== suc (Pyruvate carboxylase) in Neurospora crassa ==

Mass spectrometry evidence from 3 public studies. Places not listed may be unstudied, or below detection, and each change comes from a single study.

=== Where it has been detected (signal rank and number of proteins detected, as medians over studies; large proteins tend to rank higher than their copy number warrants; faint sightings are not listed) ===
mycelium	no. 11 of 3600 (1 study)
conidia	no. 20 of 3600 (1 study)
cultured cells	no. 32 of 3200 (2 studies, 23 to 42)